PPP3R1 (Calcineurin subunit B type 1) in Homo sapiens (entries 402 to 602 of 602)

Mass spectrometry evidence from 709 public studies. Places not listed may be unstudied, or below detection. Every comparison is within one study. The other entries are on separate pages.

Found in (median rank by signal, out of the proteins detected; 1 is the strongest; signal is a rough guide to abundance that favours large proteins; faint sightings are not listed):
right atrium — #3000 of 5200 (1 study)
HFF-1 cells (Homo sapiens with Human betaherpesvirus 5) — #3000 of 5100 (1 study)
SK-N-BE(2) cells (Homo sapiens with Human alphaherpesvirus 3) — #3200 of 5600 (1 study)
mesangial cells — #3500 of 6800 (1 study)
macrophages — #2700 of 3900 (1 study)
A375 cells — #3400 of 6200 (7 studies, 1300 to 4200)
prostate cancer organoids — #3700 of 7100 (1 study)
TEX cells — #3600 of 6800 (1 study)
liver — #3200 of 5300 (5 studies, 2800 to 4600)
SK-OV-3 cells — #2900 of 4400 (2 studies, 2500 to 3300)
placenta barrier model — #3700 of 7000 (1 study)
HFFF2 cells (Homo sapiens with Human betaherpesvirus 5) — #3600 of 6800 (1 study)
RKO cells — #3700 of 7000 (1 study)
HSMM-C3 cells — #2800 of 4100 (1 study)
RH36 cells — #2900 of 4300 (1 study)
peripheral blood leukemia cells — #3300 of 5600 (3 studies, 3200 to 3700)
HPAF-II cells — #3100 of 4900 (1 study)
gastric cancer cell lines — #3900 of 7500 (1 study)
peripheral blood AML blasts — #3400 of 5500 (1 study)
A549-ACE2 cells (Homo sapiens with Severe acute respiratory syndrome-related coronavirus) — #3400 of 5700 (1 study)
THP-1 cells (Homo sapiens with Semliki Forest virus) — #3200 of 4900 (1 study)
pelvis bone marrow — #3400 of 5500 (1 study)
NCI-H2030 cells — #4100 of 7900 (1 study)
MOLT-4 cells — #3600 of 6100 (1 study)
EBC-1 cells — #3300 of 5000 (2 studies, 2000 to 4600)
NCI-H1568 cells — #3900 of 7200 (1 study)
cancer-associated fibroblasts — #3800 of 6700 (2 studies, 3300 to 4300)
UM-UC-3 cells — #3300 of 5200 (1 study)
LS1034 cells — #4200 of 7900 (1 study)
NT2-D1 cells — #3300 of 4800 (1 study)
PNT1A cells — #3400 of 5300 (1 study)
pluripotent stem cells — #3600 of 5600 (1 study)
BE(2)-C cells — #4200 of 7400 (1 study)
Caco-2 cells (Homo sapiens with Severe acute respiratory syndrome coronavirus 2) — #3500 of 5200 (3 studies, 2600 to 4900)
SNU-423 cells — #3900 of 6600 (1 study)
mesenchymal stem cells — #3600 of 5400 (2 studies, 1900 to 5200)
MD55A3 cells — #4300 of 7700 (1 study)
blood outgrowth endothelial cells — #4500 of 8300 (1 study)
KBM-7 cells — #4300 of 7500 (1 study)
medulloblastoma tumor — #4500 of 8300 (1 study)
ovarian clear cell carcinoma cells — #3900 of 6100 (1 study)
SK-MEL-2 cells — #4000 of 6600 (1 study)
breast — #4300 of 7300 (1 study)
endothelial colony forming cells — #4600 of 8300 (1 study)
MelJuSo cells — #4100 of 6700 (1 study)
iPSC-derived astrocytes — #3700 of 5200 (1 study)
MIA PaCa-2 cells — #4000 of 6100 (5 studies, 950 to 4400)
valve interstitial cells — #4500 of 7600 (1 study)
cardiac endothelial cells — #4700 of 8400 (1 study)
Mast97 cells — #4800 of 8700 (1 study)
DKFZ-BT66 cells — #3900 of 5700 (1 study)
TT cells — #4700 of 8100 (1 study)
MCF7 and T47D cells — #4600 of 7400 (1 study)
GSC456 glioblastoma stem cells — #4500 of 7000 (1 study)
lung endothelial cells — #5000 of 8500 (1 study)
Caco-2 cells — #4500 of 6800 (3 studies, 3500 to 4900)
prostate cancer cells — #5000 of 8400 (2 studies, 4400 to 5700)
liver endothelial cells — #5100 of 8400 (1 study)
Huh7 cells (Homo sapiens with SARS coronavirus) — #4500 of 6500 (1 study)
PSN1 cells — #5300 of 8900 (1 study)
hESC-derived organoids — #4800 of 7200 (1 study)
D283 Med cells — #5600 of 9600 (1 study)
kidney endothelial cells — #5400 of 8500 (1 study)
MAST109 cells — #5500 of 8700 (1 study)
brain endothelial cells — #5500 of 8500 (1 study)
SW1463 cells — #5600 of 8600 (1 study)
KCNR cells — #5700 of 8700 (1 study)
SU.86.86 cells — #5400 of 7900 (1 study)
T-REx-293 cells — #5800 of 8900 (1 study)
COR-L24 cells — #5800 of 8500 (1 study)

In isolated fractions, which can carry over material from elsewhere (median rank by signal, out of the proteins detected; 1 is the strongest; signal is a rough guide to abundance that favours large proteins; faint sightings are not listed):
hippocampus, lysis buffer extract — #88 of 4300 (1 study)
frontal cortex, high-speed pellet — #160 of 1100 (1 study)
frontal cortex, aggregate-depleted supernatant — #190 of 1500 (1 study)
hippocampus, RIPA buffer extract — #430 of 4200 (1 study)
white matter, extracellular vesicles — #480 of 3500 (1 study)
retina, lysis buffer extract — #760 of 4400 (1 study)
retina, RIPA buffer extract — #800 of 4600 (1 study)
cerebral cortex, synaptoneurosomes — #890 of 5400 (1 study)
PANC-1 cells, culture medium — #690 of 2800 (1 study)
fibroblasts, cytosol (Homo sapiens with Murine respirovirus) — #1000 of 5900 (1 study)
MDA-MB-231 cells, cytosol — #860 of 4200 (1 study)
fibroblasts, cytosol — #1100 of 6100 (1 study)
angular gyrus, Sarkosyl-soluble fraction — #940 of 4000 (1 study)
HCT116 cells, membranes — #960 of 3800 (1 study)
BEAS-2B cells, cytoplasm — #990 of 3800 (1 study)
neuroblastoma xenograft, plasma membrane — #1100 of 4400 (1 study)
BLaER1 cells, chromatin — #1200 of 4800 (1 study)
IMR-90 cells, soluble fraction — #1500 of 7100 (1 study)
cerebral cortex, microvessels — #1400 of 6100 (1 study)
A549 cells, late endosomes (Homo sapiens with Influenza A virus) — #1700 of 7200 (1 study)
A549 cells, early endosomes (Homo sapiens with Influenza A virus) — #1900 of 7400 (1 study)

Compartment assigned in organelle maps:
cytosol — U2OS cells, HFFF2 cells, HEK293 cells, SGBS adipocytes, SGBS preadipocytes, A549 cells
cytosol, including cytoskeleton — HCC827 cells, NCI-H322 cells

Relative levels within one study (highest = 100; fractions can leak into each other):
prostate cancer cell lines 100, haematopoietic and lymphoid cancer cell lines 96, bone cancer cell lines 78, upper aerodigestive tract cancer cell lines 60, down to biliary tract cancer cell lines 22
HCC1419 cells 100, MCF7 cells 91, BT-20 cells 88, HCC1143 cells 81, down to CAL-51 cells 43
foreskin fibroblasts 100, embryonic stem cells 56, embryoid bodies 51
SET-2 cells 100, KG-1a cells 70, ME-1 cells 69, OCI-AML3 cells 67, down to SD-1 cells 29
SK-MEL-1 cells 100, RPMI-7951 cells 83, SH-4 cells 55, SK-MEL-3 cells 49, down to A375 cells 41
SK-N-AS cells 100, CAL-33 cells 50, HEK293T cells 48, Jurkat cells 29
vertebra 100, skull 91, pelvis 47
stromal vascular fraction 100, white adipose tissue 79, adipocytes 49
HCT116 cells 100, RPE1 cells 93, U2OS cells 79, HEK293T cells 43
SNU-387 cells 100, SNU-182 cells 58, PH5CH hepatocytes 36, Huh7 cells 30, down to HuH-6 cells 12
MCF7 cells 100, LPS141 cells 99, NCI-H1975 cells 95, BLM cells 81, down to K562 cells 16
HPAC cells 100, SW1990 cells 43, AsPC-1 cells 42, Panc 10.05 cells 24, down to MIA PaCa-2 cells 12
SNU-387 cells 100, PH5CH-LTm cells 65, SNU-182 cells 58, PH5CM-LTb1 cells 50, down to Huh-6 cells 12
fractions of MDA-MB-231 cells: motile vesicles 100, large extracellular vesicles 83, blebbisomes 73, small extracellular vesicles 42

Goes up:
22Rv1 prostate cancer cells vs benign RWPE-1 cells, both in MEM — human 22Rv1 prostate cancer cells vs human RWPE-1 benign prostate epithelial cells — 1.6x (n=3)
24 h after induction vs uninduced, both DMSO vehicle — chromatin fraction of human BLaER1 cells — 1.6x (n=3)
SARS-CoV-2 infection (24 h) vs mock — human Calu-3 cells — 1.4x (n=3)
ancestral SARS-CoV-2 (3 days) vs not infected — human Calu-3 lung adenocarcinoma cells — 2.2x (n=3)
alpha variant SARS-CoV-2 (3 days) vs not infected — human Calu-3 lung adenocarcinoma cells — 1.8x (n=3)
day 43 vs day 0 of differentiation — human cerebral organoids derived from stem cells — 1.5x (n=4)
day 70 vs day 0 of differentiation — human cerebral organoids derived from stem cells — 2.2x (n=4)
day 120 vs day 0 of differentiation — human cerebral organoids derived from stem cells — 2.2x (n=4)
cortical organoids (IDMA medium) vs undifferentiated iPSCs — 10-week cortical organoids differentiated from human induced pluripotent stem cells vs human induced pluripotent stem cells (UCLiOO017-A-1 line) — 3.8x (n=3)
cortical organoids (BrainPhys medium) vs undifferentiated iPSCs — 10-week cortical organoids differentiated from human induced pluripotent stem cells vs human induced pluripotent stem cells (UCLiOO017-A-1 line) — 2.7x (n=3)
FBL knockdown vs scrambled control, 96 h — cultured human cells — 1.4x (n=3)
leader vs follower subpopulation — conditioned medium of human H1299 leader subpopulation cells vs conditioned medium of human H1299 follower subpopulation cells — 2.2x (n=4)
14 days of differentiation (PBS) vs undifferentiated — human neural stem cells differentiated in culture for 14 days vs human neural stem cells in culture — 2.4x (n=3)
CC-885 (1 µM, 24 h) vs DMSO — human HEK293 cells — 1.4x (n=3)
ATP5PD knockout vs wild type — human HEK293T cells — 1.7x (n=3)
dengue virus 2 infection vs mock, in empty-vector control cells — human Huh7.5 hepatoma cells transduced with lentivirus — 1.7x (n=5)
Inflachromene (5 days) vs untreated — proliferative early-passage human IMR90 lung fibroblasts — 2.3x (n=3)
day 1 vs day 0 of neuronal differentiation — H9 human embryonic stem cells differentiating into induced neurons by NGN2 induction — 1.3x (n=2)
day 8 vs day 0 of neuronal differentiation — H9 human embryonic stem cells differentiating into induced neurons by NGN2 induction — 1.5x (n=2)
day 10 vs day 0 of neuronal differentiation — H9 human embryonic stem cells differentiating into induced neurons by NGN2 induction — 1.4x (n=2)
day 12 vs day 0 of neuronal differentiation — H9 human embryonic stem cells differentiating into induced neurons by NGN2 induction — 1.4x (n=2)
day 15 vs day 9 of differentiation — human iPSC-derived NGN2-induced glial-free excitatory neurons (igNeurons) differentiated from iPSCs — 1.6x (n=3)
day 40 neurons vs undifferentiated iPSCs — human iPSC-derived NGN2-induced glial-free excitatory neurons (igNeurons) differentiated from iPSCs — 4.5x (n=3)
day 7 of neuronal induction vs undifferentiated iPSCs — human iPSC-derived cells carrying doxycycline-inducible NGN2, cultured feeder-free — 1.6x (n=3)
day 14 of neuronal induction vs undifferentiated iPSCs — human iPSC-derived cells carrying doxycycline-inducible NGN2, cultured feeder-free — 1.7x (n=3)
day 5 vs day 3 of doxycycline-induced NGN3 differentiation — human NGN3-inducible iPSC-derived neurons (NGN3m line) differentiated in culture — 1.6x (n=3)
imatinib-resistant ImR vs parental K562, both drug-free — human K562 chronic myeloid leukemia cells and their imatinib-resistant derivative ImR — 1.4x (n=4)
differentiation day 3 (72 h) vs proliferating myoblasts (day -1) — immortalized human KM155C25 skeletal muscle satellite cells — 1.4x (n=3)
differentiation day 4 (96 h) vs proliferating myoblasts (day -1) — immortalized human KM155C25 skeletal muscle satellite cells — 1.5x (n=3)
LNCaP prostate cancer cells vs benign RWPE-1 cells, both in MEM — human LNCaP prostate cancer cells vs human RWPE-1 benign prostate epithelial cells — 2.1x (n=3)
day 15 of differentiation vs day 0, wild type — human LUHMES cells differentiated towards neurons in culture — 2.6x (n=3)
FGF2 (24 h) vs control — human MCF-7 breast cancer cells — 1.7x (n=3)
MDA-MB-231 triple-negative breast cancer cells vs non-tumorigenic MCF-10A cells — human MDA-MB-231 breast cancer cells vs human MCF-10A breast epithelial cells — 1.6x (n=9)
IGF1 supplementation vs none, day 5 of differentiation — primary human myotubes differentiated in culture from skeletal muscle myoblasts in serum-free medium — 1.5x (n=4)
IGF1 supplementation vs none, day 8 of differentiation — primary human myotubes differentiated in culture from skeletal muscle myoblasts in serum-free medium — 1.9x (n=4)
100 nM carfilzomib (4 h) vs DMSO — human OPM2 multiple myeloma cells — 1.3x (n=3)
BCL2 inhibitor (72 h) vs DMSO — human high-grade serous ovarian cancer cells — 1.5x (n=3)

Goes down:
dBET6-resistant vs parental — human A1847 ovarian cancer cells — 1.5x (n=4)
EBV infection (4 days) vs uninfected — primary B cells isolated from human peripheral blood and cultured — 1.7x (n=3)
triple-negative breast tumor vs matched adjacent non-tumor tissue — surgically resected breast tissue from patients with triple-negative breast cancer — 1.6x (n=9)
CD44 siRNA knockdown vs control — human BT-20 breast cancer cells — 1.3x (n=3)
development group (neonates and infants) vs children and adults — brain microvessels isolated from post-mortem human cortex — 2.1x (n=10)
WEHI-092 (10 µM, 6 h) vs DMSO — human DLD-1 colorectal cancer cells — 1.5x (n=5)
WEHI-092 (6 h) vs DMSO — human DLD-1 colorectal adenocarcinoma cells — 1.5x (n=5)
embryoid bodies vs iPSCs — embryoid bodies differentiated from human hi12 iPSCs vs human hi12 induced pluripotent stem cells — 2.5x (n=3)
UVA irradiation (7 days) vs unirradiated — primary normal human epidermal keratinocytes (NHEK) expanded in culture — quantified only in control 7 d (n=3)
BRG1 knockout after 8 months vs early time point — human HCT116 colorectal cancer cells — 1.3x (n=2)
hypoxia (1% O2, 1 week) vs normoxia (21% O2) — human HEK293 wild-type cells — 1.9x (n=3)
HCMV infection (72 h) vs mock, in wild-type cells — human HFF-1 foreskin fibroblasts — 1.8x (n=4)
FAM134A/C double knockout vs wild type — day-12 induced neurons derived from human H9 embryonic stem cells — 1.5x (n=3)
FAM134A/B/C triple knockout vs wild type — day-12 induced neurons derived from human H9 embryonic stem cells — 2x (n=3)
FAM134A/B/C and TEX264 quadruple knockout vs wild type — day-12 induced neurons derived from human H9 embryonic stem cells — 1.6x (n=3)
FAM134A/B/C, TEX264 and CCPG1 quintuple knockout vs wild type — day-12 induced neurons derived from human H9 embryonic stem cells — 1.5x (n=3)
ATG12 knockout vs wild type — day-12 induced neurons derived from human H9 embryonic stem cells — 3.8x (n=3)
day 3 vs day 0 of doxycycline-induced NGN3 differentiation — human NGN3-inducible iPSC-derived neurons (NGN3m line) differentiated in culture — 2x (n=3)
A-83-01 vs no inhibitor, both with TGFb — human LX2 hepatic stellate cells — 1.6x (n=3)
25% cell-free amniotic fluid vs none, both with TGFb — human LX2 hepatic stellate cells — 1.7x (n=3)
3T3-L1A-derived extracellular vesicles (2 µg/ml, 48 h) vs untreated — human MCF-7 breast cancer cells — 1.5x (n=9)
CD44 siRNA knockdown vs control — human MDA-MB-468 breast cancer cells — 1.3x (n=3)
100 nM crenolanib vs DMSO control — extracellular vesicles secreted by human MOLM-14 acute myeloid leukemia cells — 1.5x (n=3)
10 nM crenolanib plus 50 nM HPI-1 vs DMSO control — extracellular vesicles secreted by human MOLM-14 acute myeloid leukemia cells — 1.5x (n=3)
doxycycline-induced CDS2 knockout vs DMSO vehicle — human OMM2.5 uveal melanoma cells expressing Cas9 with a doxycycline-inducible CDS2 sgRNA — 2x (n=3)
olaparib plus abiraterone (24 h) vs untreated — patient-derived organoids from metastatic prostate cancer (line B110L) — 1.5x (n=2)
olaparib plus abiraterone vs olaparib alone (24 h) — patient-derived organoids from metastatic prostate cancer (line B110L) — 2x (n=2)
heterozygous USP7 knockout vs wild type, undifferentiated — human SH-SY5Y neuroblastoma cells — 1.5x (n=3)
differentiated vs undifferentiated, wild type — human SH-SY5Y neuroblastoma cells — 1.5x (n=3)
FT671 vs DMSO, undifferentiated — human SH-SY5Y neuroblastoma cells — 20x (n=3)
retinoic acid in 10% FBS for 6 days vs undifferentiated — human SH-SY5Y neuroblastoma cells — 1.9x (n=3)
SW620 vs SW480 cells — human SW620 colorectal adenocarcinoma cells vs human SW480 colorectal adenocarcinoma cells — 1.4x (n=3)
PMA-differentiated M0 macrophages vs undifferentiated THP-1 monocytes — PMA-differentiated human THP-1 macrophages vs human THP-1 cells — 2x (n=3)
laminar shear stress vs static — human umbilical vein endothelial cells (HUVEC) cultured under flow or static conditions — 1.8x (n=4)
laminar vs oscillatory shear stress — human umbilical vein endothelial cells (HUVEC) cultured under flow or static conditions — 1.7x (n=4)
reconditioning with whole blood vs decellularized — tissue-engineered human veins — 1.4x (n=15)

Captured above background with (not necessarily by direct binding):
YnPal probe vs palmitic acid control — NeutrAvidin pull-downs of clicked lipid-probe-labelled proteins from human HEK293T cells — quantified only in YnPal wild type (n=2)

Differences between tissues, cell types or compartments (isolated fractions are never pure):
primary adipocytes vs stromal vascular fraction — Homo sapiens — 1.7x lower (n=7)
blood outgrowth endothelial cells vs umbilical vein endothelial cells, both untreated — Homo sapiens — 2.5x higher (n=3)
nucleus vs cytosol, resting cells — Homo sapiens CD4+ T cells — 5.2x lower (n=3)
membrane/organelle fraction vs cytosol, resting cells — Homo sapiens CD4+ T cells — 2.9x lower (n=3)
foreskin fibroblasts vs H9 embryonic stem cells — Homo sapiens — 1.5x higher (n=3)
foreskin fibroblasts vs HS980 embryonic stem cells — Homo sapiens — 1.8x higher (n=3)
plasma membrane vs crude membrane in hCMEC/D3 cells — Homo sapiens hCMEC/D3 cells — 1.5x higher (n=3)
HCT116 vs HCT15 cells, both with BSA vehicle — Homo sapiens — 4.5x higher (n=6)
HepG2 cells vs PH5CH hepatocytes — Homo sapiens — 1.9x lower (n=3)
low-density vs normal-density neutrophils, both from G-CSF-treated donors — Homo sapiens — 2.9x lower (n=6)
MoVes vs small EVs — extracellular vesicles from human MDA-MB-231 breast cancer cells — 2.2x higher (n=3)
nucleus vs whole cell input — human neural stem cells — 1.7x lower (n=4)
nucleus vs cytosol — human neural stem cells — 1.9x lower (n=4)
PC3 vs 22RV1 cells, both vehicle controls in full medium — Homo sapiens — 5.8x lower (n=2)
RKO cells vs iPSCs — Homo sapiens — 4.4x higher (n=3)
type II vs type I fibers, before training — Homo sapiens skeletal muscle — 1.9x higher (n=12)
fast-twitch vs slow-twitch fibers, before training — Homo sapiens skeletal muscle fibers — 2x higher (n=5)
skull vs pelvis — Homo sapiens — 1.9x higher (n=15)
fibroblast-like synoviocytes vs mesenchymal stromal cells — Homo sapiens — 1.6x higher (n=5)
extracellular vesicles vs whole cell lysate — Homo sapiens trophectoderm stem cells — 2.2x higher (n=6)